## Plasma lipids of traditionally living Hadza hunter-gatherers in Tanzania (LC-MS lipidomics, positive ion mode) (rows 1–126 of 253)

Blood plasma from Hadza adults in northern Tanzania, who live as traditional hunter-gatherers on wild foods, was profiled by reversed-phase lipidomics. The samples are part of a survey of people from Ethiopia, Tanzania and Botswana with diverse diets, which links plasma lipids to diet, ancestry and cardiometabolic risk. Positive ion mode captures choline phospholipids, sphingomyelins and neutral lipids such as triglycerides.

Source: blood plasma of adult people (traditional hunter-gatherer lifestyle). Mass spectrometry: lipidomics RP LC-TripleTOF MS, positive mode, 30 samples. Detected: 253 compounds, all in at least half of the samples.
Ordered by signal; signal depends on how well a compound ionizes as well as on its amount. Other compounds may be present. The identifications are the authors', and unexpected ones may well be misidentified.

rank	metabolite
1	PC 34:2
2	PC 34:1
3	PC 36:4
4	PC 36:3
5	PC 38:4
6	SM 34:1
7	LPC 16:0
8	PC 38:6
9	TG 52:2
10	TG 52:3
11	PC 38:5
12	PC 38:3
13	PC 36:1
14	TG 50:2
15	TG 52:4
16	PC 32:1
17	LPC 18:0
18	LPC 18:2
19	SM 42:2
20	TG 50:1
21	CE 18:2
22	TG 50:3
23	LPC 18:1
24	TG 54:4
25	TG 52:1
26	TG 54:5
27	PC 32:0
28	TG 54:3
29	PC 36:5
30	SM 36:1
31	PC 34:3
32	PC 40:6
33	SM 40:2
34	TG 54:2
35	TG 48:1
36	TG 48:2
37	SM 34:2
38	SM 42:1
39	TG 54:6
40	TG 52:5
41	SM 36:2
42	CE 20:4
43	PC 35:2
44	LPC 20:4
45	SM 40:1
46	SM 38:1
47	TG 56:7
48	TG 50:4
49	TG 56:6
50	PC 40:4
51	SM 32:1
52	TG 48:3
53	CE 18:1
54	TG 56:5
55	LPC P-18:0
56	TG 50:0
57	TG 51:2
58	PC 38:2
59	SM 33:1
60	LPC 20:5
61	PC 30:0
62	TG 54:1
63	PC 32:2
64	TG 48:0
65	TG 46:1
66	CE 20:3
67	LPC 20:3
68	TG 54:7
69	DG 36:2
70	TG 56:8
71	PC 36:0
72	TG 46:2
73	TG 51:3
74	TG 53:3
75	TG 52:0
76	CE 18:3
77	PC 38:8
78	TG 53:2
79	LPC 16:1
80	SM 42:4
81	TG 52:6
82	PC 31:1
83	SM 39:1
84	TG 56:4
85	PC 38:7
86	DG 36:3
87	PC 35:3
88	DG 34:2
89	TG 51:1
90	TG 50:5
91	TG 46:0
92	CE 22:6
93	TG 49:1
94	TG 49:2
95	PC 35:4
96	LPC 22:6
97	TG 44:1
98	TG 56:3
99	TG 53:4
100	TG 58:8
101	PC 40:9
102	DG 36:4
103	TG 58:7
104	SM 43:2
105	TG 58:9
106	TG 53:5
107	TG 51:4
108	TG 56:2
109	SM 35:0
110	SM 37:1
111	TG 56:9
112	CE 20:5
113	TG 46:3
114	SM 40:0
115	LPC 22:5
116	PC 36:6
117	TG 44:2
118	TG 53:1
119	TG 58:5
120	TG 49:3
121	TG 58:10
122	SM 41:2
123	TG 58:6
124	TG 54:8
125	PC 37:6
126	PC 40:7

Phosphatidylcholines PC 34:2, PC 34:1 and PC 36:4 lead, followed by sphingomyelin 34:1, lysophosphatidylcholine 16:0 and triglycerides such as TG 52:2 and TG 52:3. This is the usual pattern of lipoprotein lipids in plasma. Cholesteryl esters ionize poorly in this mode, so their ranks understate them.